== Transcriptional repressor OPI1 (OPI1), Saccharomyces cerevisiae ==

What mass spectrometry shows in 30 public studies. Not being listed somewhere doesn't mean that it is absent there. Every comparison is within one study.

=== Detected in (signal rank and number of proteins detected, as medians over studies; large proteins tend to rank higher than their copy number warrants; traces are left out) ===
cultured cells: rank 2100 of 3900 (25 studies, middle half 1800 to 2600)

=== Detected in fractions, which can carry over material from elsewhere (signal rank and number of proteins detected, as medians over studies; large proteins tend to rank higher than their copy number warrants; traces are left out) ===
cultured cells, ER membranes, Rtn1 immunoisolation: rank 150 of 1600 (1 study)
cultured cells, ER membranes, Elo3 immunoisolation: rank 260 of 2100 (1 study)
cultured cells, chromatin: rank 410 of 4600 (1 study)
cultured cells, carbonate-washed membranes: rank 430 of 2900 (1 study)
cultured cells, vacuolar membrane: rank 500 of 2600 (1 study)
cultured cells, 6,000 g pellet: rank 960 of 4000 (1 study)
cultured cells, crude membranes: rank 1000 of 3500 (1 study)

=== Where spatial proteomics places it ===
nucleus: yeast cells

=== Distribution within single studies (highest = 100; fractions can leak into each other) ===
fractions of cultured cells: ER membranes, Rtn1 immunoisolation 100, carbonate-washed membranes 22, crude membranes 10, whole 5
fractions of cultured cells: 6,000 g pellet 100, 3,000 g pellet 61, 12,000 g pellet 56, 1,000 g pellet 44, down to 78,000 g pellet 4

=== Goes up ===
pho81 deletion vs wild type, both under phosphate starvation, in Saccharomyces cerevisiae W303-derived yeast cells: 1.7-fold (n=3)

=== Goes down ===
tunicamycin (4 h) vs untreated, in wild-type Saccharomyces cerevisiae cells grown in SCD medium: 2.2-fold (n=4)
Zeocin vs untreated, in wild-type cells, in chromatin fraction of alpha-factor G1-arrested Saccharomyces cerevisiae cells: 1.8-fold (n=3)
desiccated and rehydrated soluble fraction vs total lysate, in clarified lysate of Saccharomyces cerevisiae BY4742 cells from log-phase culture: 2-fold (n=3)

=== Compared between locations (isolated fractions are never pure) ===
Elo3-isolated ER membranes vs whole cell lysate, in Saccharomyces cerevisiae cells expressing Elo3 bait grown in SCD complete medium: 9.8-fold higher (n=3)
Rtn1-isolated ER membranes vs whole cell lysate, in Saccharomyces cerevisiae cells expressing Rtn1 bait grown in SCD complete medium: 7.5-fold higher (n=3)

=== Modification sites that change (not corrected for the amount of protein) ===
T50 phosphorylation (P21957): rapamycin for 1 h vs untreated, in npr1 deletion cells, in Saccharomyces cerevisiae cells grown in synthetic dextrose complete medium: 1.6-fold higher (n=3)
T51 phosphorylation (P21957): rapamycin for 1 h vs untreated, in npr1 deletion cells, in Saccharomyces cerevisiae cells grown in synthetic dextrose complete medium: 1.6-fold higher (n=3)